Tsen2 tRNA-splicing endonuclease subunit Sen2 in Mus musculus [Q6P7W5]

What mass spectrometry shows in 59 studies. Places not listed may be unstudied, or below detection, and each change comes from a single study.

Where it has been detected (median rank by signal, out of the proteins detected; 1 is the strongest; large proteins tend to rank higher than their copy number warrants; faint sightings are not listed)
- pancreatic cancer cells — rank 2800 of 7100 (1 study)
- CGR8 cells — rank 3000 of 6000 (1 study)
- Th2 cells — rank 3600 of 7200 (1 study)
- neuroblastoma tumor — rank 4100 of 8200 (2 studies, 3400 to 4700)
- embryonic stem cells — rank 3400 of 5800 (12 studies, middle half 3100 to 4200)
- kidney — rank 3700 of 6800 (1 study)
- E0771 cells — rank 3500 of 6000 (1 study)
- blood progenitor cells — rank 4500 of 8300 (1 study)
- T cells — rank 3900 of 6100 (1 study)
- ML-1 cells — rank 4200 of 7000 (1 study)
- cancer-associated fibroblasts — rank 3800 of 5500 (1 study)
- B16-F10 cells — rank 4400 of 7400 (1 study)
- N9 microglia — rank 4100 of 6300 (1 study)
- testis — rank 5200 of 9600 (2 studies, 4800 to 5500)
- CD8+ T cells — rank 4500 of 7100 (6 studies, 4100 to 5100)
- NIH-3T3 cells — rank 4400 of 6800 (2 studies, 4300 to 4600)
- microglia — rank 4600 of 7400 (3 studies, 4100 to 4900)
- CD4+ T cells — rank 4600 of 7100 (1 study)
- activated B cells — rank 4800 of 7800 (2 studies, 4400 to 5200)
- cytotoxic T cells — rank 4600 of 6800 (2 studies, 4500 to 4600)
- pluripotent stem cells — rank 4700 of 7000 (1 study)
- spermatocytes — rank 4700 of 7000 (1 study)
- MIN6 cells — rank 5300 of 8300 (1 study)
- IMG microglial cells — rank 5200 of 7800 (2 studies, 4700 to 5700)
- lung — rank 5900 of 9700 (1 study)
- thymus — rank 5400 of 7900 (2 studies, 5300 to 5500)
- primary neurons — rank 5800 of 9200 (1 study)
- spinal cord macrophages — rank 5600 of 8400 (1 study)
- somites — rank 5500 of 7800 (1 study)
- BV-2 cells — rank 5700 of 8100 (1 study)
- glomeruli — rank 6200 of 9700 (1 study)

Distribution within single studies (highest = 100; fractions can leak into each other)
- fractions of neural stem cells: cytosol 100, whole 52, nucleus 24

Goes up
- activated vs naive — primary B cells from mouse lymph nodes — 1.8-fold (n=3)
- LPS and IL-4 (24 h) vs naive — CD19+ B cells sorted from lymph nodes of adult C57BL/6 mice — 1.6-fold (n=3)
- anti-CD40 (40 h) vs naive — B cells purified from lymph nodes of adult C57BL/6 mice — 1.7-fold (n=3)
- anti-CD40 + IL-4 (40 h) vs naive — B cells purified from lymph nodes of adult C57BL/6 mice — 1.5-fold (n=3)
- anti-IgM + anti-CD40 (40 h) vs naive — B cells purified from lymph nodes of adult C57BL/6 mice — 2-fold (n=3)
- anti-IgM + anti-CD40 + IL-4 (40 h) vs naive — B cells purified from lymph nodes of adult C57BL/6 mice — 1.6-fold (n=3)
- anti-IgM + IL-4 (40 h) vs naive — B cells purified from lymph nodes of adult C57BL/6 mice — 1.6-fold (n=3)
- hepatocyte Tsc1 knockout vs wild type — livers of adult female mice after 24 h fasting — 1.6-fold (n=4)
- hepatocyte Tsc1 knockout with RagA GTP vs wild type — livers of adult female mice after 24 h fasting — 3.1-fold (n=4)

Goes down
- Myc knockout vs control — splenic follicular B cells from mice, sorted and activated in culture with anti-IgM and IL-4 for 24 h — 1.7-fold (n=3)
- CYLD-deficient vs wild-type, day 3 of reprogramming — mouse embryonic fibroblasts and early iPSC colonies during reprogramming with Yamanaka factors — 2.9-fold (n=3)
- CYLD-deficient vs wild-type, day 4 of reprogramming — mouse embryonic fibroblasts and early iPSC colonies during reprogramming with Yamanaka factors — 1.6-fold (n=3)
- 48 h of epiblast-like cell induction vs untreated — mouse embryonic stem cells (E14TG2a) differentiated towards epiblast-like cells — 1.7-fold (n=4)
- 4 weeks vs 1 week of age — kidney of C57BL/6J mice — 1.7-fold (n=10)
- UCP1/SUCNR1 double knockout vs UCP1 knockout, both on Western diet — liver of mice on Western diet — 1.5-fold
- zygotene vs leptotene spermatocytes — sorted male germ cells from mouse testis — 2-fold (n=3)

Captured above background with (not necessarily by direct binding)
- 5' triphosphate ssRNA vs 5' hydroxyl ssRNA — nucleic acid affinity pull-downs from lysates of mouse RAW 264.7 macrophages — quantified only in ssRNA-PPP (n=4)

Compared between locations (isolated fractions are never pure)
- nucleus vs cytosol — mouse neural stem cells — 3-fold lower (n=4)